== Luminal cargo proteins of Opisthorchis viverrini 120k extracellular vesicles [1-255 of 511] ==

Opisthorchis viverrini is a liver fluke of Southeast Asia whose infection is the main cause of bile duct cancer there. Its secreted extracellular vesicles are taken up by the cholangiocytes lining the bile ducts and drive their proliferation. Adult flukes recovered from infected hamster livers were cultured, and the small vesicles that pellet at 120,000 g were purified on an iodixanol density gradient. Surface proteins were first removed with a brief trypsin digestion, and the vesicles were then burst in water by sonication, with the released soluble contents taken as the cargo fraction.

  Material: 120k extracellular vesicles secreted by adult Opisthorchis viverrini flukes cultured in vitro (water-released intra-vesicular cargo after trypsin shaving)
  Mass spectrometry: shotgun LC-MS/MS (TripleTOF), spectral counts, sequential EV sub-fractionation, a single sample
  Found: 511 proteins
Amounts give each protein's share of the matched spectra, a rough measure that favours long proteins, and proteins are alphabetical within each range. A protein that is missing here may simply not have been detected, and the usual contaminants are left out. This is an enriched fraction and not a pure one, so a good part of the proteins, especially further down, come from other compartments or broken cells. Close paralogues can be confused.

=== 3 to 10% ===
gene,protein
T265_03596,C2 domain-containing protein

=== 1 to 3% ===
gene_name,description
A0A074Z5S5,Actin
T265_00630,TROVE domain-containing protein
T265_02106,Tubulin beta chain
T265_07360,Ubiquitin-like domain-containing protein
T265_08893,Annexin
T265_09134,Annexin
T265_13344,"ABC transporter, ATP-binding protein"
T265_14214,Calpain family cysteine protease
tsp2b,Tetraspanin
X801_01528,"Glycosyl hydrolase, family 31"
X801_02383,"ATP:guanido phosphotransferase, catalytic domain protein"
X801_02522,BRO1-like domain protein
X801_06875,Prominin

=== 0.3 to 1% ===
gene,name
inx,Innexin
T265_00105,Galectin domain-containing protein
T265_00466,Basement membrane-specific heparan sulfate proteoglycan core protein
T265_00819,Annexin
T265_00887,"Alpha-1,4 glucan phosphorylase"
T265_00960,C2 domain protein
T265_01200,Transglutaminase-like domain-containing protein
T265_01286,Calcium-transporting ATPase
T265_01853,FERM domain-containing protein
T265_01999,Integrin alpha third immunoglobulin-like domain-containing protein
T265_02637,Phospholipid-transporting ATPase
T265_03149,C2 domain-containing protein
T265_03531,P-type domain-containing protein
T265_05014,Phospholipase
T265_05092,Uncharacterized protein
T265_06061,Chaperone protein DnaK
T265_06459,Choline transporter-like protein
T265_06616,14-3-3 domain-containing protein
T265_06747,Gelsolin-like domain-containing protein
T265_07972,V-type proton ATPase subunit a
T265_07976,Fructose-bisphosphate aldolase
T265_08367,Trematode PH-like domain-containing protein
T265_08582,C2 domain-containing protein
T265_08775,Cys-rich domain protein
T265_08816,Amidase domain-containing protein
T265_08894,Annexin
T265_09223,Gamma-glutamyltranspeptidase
T265_09265,BAR domain-containing protein
T265_09470,SSD domain-containing protein
T265_10024,Palmitoyltransferase
T265_10158,Very long-chain fatty acid transport protein
T265_10204,Tetraspanin
T265_10374,Prominin
T265_12534,non-specific serine/threonine protein kinase
T265_12643,Annexin
T265_12802,Uncharacterized protein
T265_13172,C2 domain-containing protein
T265_13598,Anoctamin
T265_14322,DUF4139 domain-containing protein
T265_16176,Uncharacterized protein
X801_00186,GDA1/CD39 family protein
X801_00419,PDZ/DHR/GLGF domain protein
X801_00719,Tubulin alpha chain
X801_00720,Tubulin alpha chain
X801_01302,"Dynein heavy chain, cytoplasmic"
X801_01504,Amidase
X801_01772,Amino acid permease
X801_02515,UBA domain-containing protein
X801_02607,EF hand
X801_02982,Sodium/potassium-transporting ATPase subunit alpha
X801_03937,"Glyceraldehyde-3-phosphate dehydrogenase, type I"
X801_04019,FG-GAP repeat protein
X801_05009,Ferritin-like protein
X801_05044,"Tubulin/FtsZ family, GTPase domain protein"
X801_05569,"Oxidoreductase, short chain dehydrogenase/reductase family protein"
X801_05819,Glutathione S-transferase protein
X801_06348,GDP dissociation inhibitor
X801_06948,Peptidase M60 domain-containing protein
X801_07105,Uncharacterized protein
X801_07945,vesicle-fusing ATPase
X801_08189,Elongation factor 1-alpha
X801_09214,14-3-3 protein
X801_09267,Hsp90 protein

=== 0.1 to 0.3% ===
symbol,name
T265_00020,Ras-related protein Rab-13
T265_00124,Ferritin
T265_00165,t-SNARE coiled-coil homology domain-containing protein
T265_00573,SHSP domain-containing protein
T265_00607,Phosphoglycerate kinase
T265_00773,Phospholipid scramblase
T265_00829,Ras family protein
T265_01092,SCP domain-containing protein
T265_01220,Rab-GAP TBC domain-containing protein
T265_01393,Uncharacterized protein
T265_01420,J domain-containing protein
T265_01677,Ras family protein
T265_01682,Nucleoside diphosphate kinase
T265_02188,Ras family protein
T265_02268,Regulator of microtubule dynamics protein 1
T265_02435,Spectrin beta chain
T265_02753,Microtubule-associated protein futsch
T265_02788,Uncharacterized protein
T265_03029,V-SNARE coiled-coil homology domain-containing protein
T265_03113,Tetraspanin
T265_03331,Tubulin beta chain
T265_03526,Uncharacterized protein
T265_03572,Proteasome subunit alpha type
T265_03603,Sec1 family protein
T265_03696,"Alpha-1,4 glucan phosphorylase"
T265_03704,"Oxidoreductase, short chain dehydrogenase/reductase family protein"
T265_03762,Serine/threonine-protein phosphatase
T265_03769,Uncharacterized protein
T265_03815,14-3-3 domain-containing protein
T265_03902,Cytosol aminopeptidase domain-containing protein
T265_04098,SH3 domain protein
T265_04204,Cellulase
T265_04264,glutathione transferase
T265_04362,Type I phosphodiesterase / nucleotide pyrophosphatase
T265_04541,Uncharacterized protein
T265_04832,Ras-related protein Rab-25
T265_04985,Dynamin family protein
T265_05709,Histone H4
T265_05892,isocitrate dehydrogenase (NADP(+))
T265_05913,Cystatin domain-containing protein
T265_06001,t-SNARE coiled-coil homology domain-containing protein
T265_06197,Ras family protein
T265_06567,Vacuolar proton pump subunit B
T265_06847,fumarate hydratase
T265_07070,Ras family protein
T265_07209,EF-hand domain-containing protein
T265_07348,H(+)-transporting two-sector ATPase
T265_07350,EF-hand domain-containing protein
T265_07457,small monomeric GTPase
T265_07463,Uncharacterized protein
T265_07485,"ABC transporter, ATP-binding protein"
T265_07486,Proteasome subunit alpha type-1
T265_07569,Gamma-soluble NSF attachment protein
T265_07809,Dyp-type peroxidase family protein
T265_07875,carbonic anhydrase
T265_07882,phosphoenolpyruvate carboxykinase (GTP)
T265_07991,Myosin head
T265_08043,EF-hand domain-containing protein
T265_08063,Uncharacterized protein
T265_08068,Tetraspanin
T265_08326,Sodium / potassium ATPase beta chain
T265_08362,P-type phospholipid transporter
T265_08510,EF-hand domain-containing protein
T265_08584,Phospholipid-transporting ATPase
T265_08819,Amidase domain-containing protein
T265_08954,IST1 homolog
T265_09045,L-lactate dehydrogenase
T265_09064,Proteasome subunit alpha type
T265_09141,HECT-type E3 ubiquitin transferase
T265_09173,UTP--glucose-1-phosphate uridylyltransferase
T265_09476,Tetraspanin
T265_09503,AAA+ ATPase domain-containing protein
T265_09562,"Phosphatidylinositol-4,5-bisphosphate 4-phosphatase"
T265_09677,CD36 family protein
T265_09716,C2 domain protein
T265_09955,Prominin
T265_09997,Ras-related protein SEC4
T265_10168,Long-chain-fatty-acid--CoA ligase
T265_10327,Enolase
T265_10340,Ras family protein
T265_10604,T-complex protein 1 subunit beta
T265_10622,Dynein light chain
T265_10653,PDZ/DHR/GLGF domain protein
T265_10678,Uncharacterized protein
T265_11082,Sphingomyelin phosphodiesterase C-terminal domain-containing protein
T265_11150,Chromatin-modifying protein 1a
T265_11160,V-type proton ATPase subunit d 2
T265_11348,Calpain catalytic domain-containing protein
T265_11349,EF-hand domain-containing protein
T265_11579,SH3 domain-containing protein
T265_11935,Serpin domain-containing protein
T265_12257,S-adenosyl-L-homocysteine hydrolase NAD binding domain-containing protein
T265_12484,Ig-like domain-containing protein
T265_12640,cAMP-dependent protein kinase type II regulatory subunit
T265_13055,Uncharacterized protein
T265_13182,Uncharacterized protein
T265_13185,Uncharacterized protein
T265_13241,CRAL-TRIO domain-containing protein
T265_13308,Uncharacterized protein
T265_13348,UBA domain-containing protein
T265_13542,Neutral ceramidase
T265_13554,Ras family protein
T265_13754,Ras family protein
T265_13901,Serpin domain-containing protein
T265_13906,T-complex protein 1 subunit gamma
T265_14210,Actin
T265_14429,Sodium bile acid symporter family protein
T265_14436,"Channel protein, MIP family"
T265_14556,Trematode PH-like domain-containing protein
T265_15000,Uncharacterized protein
T265_15779,Aldehyde dehydrogenase domain-containing protein
T265_15836,Uncharacterized protein
T265_16200,Major vault protein repeat domain-containing protein
T265_16295,Major vault protein shoulder domain-containing protein
T265_16303,Major vault protein repeat domain-containing protein
X801_00416,Proteasome subunit alpha type
X801_00420,PDZ/DHR/GLGF domain protein
X801_00770,Dynamin family protein
X801_00839,Dynein light chain type 1
X801_00841,Dynein light chain
X801_01468,Uncharacterized protein
X801_01867,14-3-3 protein
X801_02421,Uncharacterized protein
X801_02438,Malate dehydrogenase
X801_02486,"CDC50 family protein, LEM3 family"
X801_02608,EF hand
X801_02698,EF hand
X801_03375,Death domain protein
X801_03942,"Transporter, major facilitator family protein"
X801_04015,Trypsin
X801_04440,"Fructose-1,6-bisphosphatase isozyme 2"
X801_04492,Major facilitator superfamily (MFS) profile domain-containing protein
X801_05183,"Peptidase, T1 family"
X801_05289,C2 domain protein
X801_05536,Elongation factor 2
X801_05675,BRO1 domain-containing protein
X801_05986,Proteasome subunit alpha type
X801_06393,Aromatic-di-Alanine repeat protein
X801_06570,SCP-like protein
X801_06663,Proteasome subunit alpha type
X801_06676,UPAR/Ly6 domain-containing protein
X801_07678,Glutathione S-transferase protein
X801_07864,Calpain catalytic domain-containing protein
X801_08048,Uncharacterized protein
X801_08090,"Antioxidant, AhpC/TSA family"
X801_08494,"ABC transporter, ATP-binding protein"
X801_08551,Ras family protein
X801_08842,Tetraspanin
X801_08994,Eukaryotic aspartyl protease
X801_09144,HAD hydrolase family
X801_09194,Kinase domain protein
X801_09322,T-complex protein 1 subunit eta
X801_09398,Core histone H2A/H2B/H3/H4
X801_09409,Clathrin heavy chain
X801_09534,Globin
X801_09541,Lysosome-associated membrane glycoprotein 5
X801_09854,Proteasome subunit beta
X801_10136,Tetraspanin
X801_10165,Integrin beta
X801_10461,Secretory carrier-associated membrane protein
X801_10519,EF hand
X801_10873,V-ATPase subunit H

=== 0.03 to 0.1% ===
gene_or_accession,description
A0A075AHB5,Uncharacterized protein
A0A075AJX1,Ras family protein
T265_01484,C-type lectin domain-containing protein
T265_01684,Uncharacterized protein
T265_02737,Tetraspanin family protein
T265_06057,Band 7 domain-containing protein
T265_06158,Aspartyl aminopeptidase
T265_06499,sn-1-specific diacylglycerol lipase
T265_09050,Profilin
T265_11838,UPAR/Ly6 domain-containing protein
T265_12938,Fructose-bisphosphate aldolase
X801_00648,T-complex protein 1 subunit delta
X801_04446,Papain family cysteine protease
X801_05577,C2 domain protein
X801_09397,Core histone H2A/H2B/H3/H4
X801_10615,"WD domain, G-beta repeat protein"

The list carries classic exosome features: a BRO1-domain (ALIX-like) protein, several annexins, a CD63-like tetraspanin, and ESCRT- and trafficking-related proteins. Many membrane proteins, including prominins, an ABC transporter and the Na/K-ATPase alpha subunit, also rank high, so this water-released fraction probably contains membrane fragments and is not purely lumen.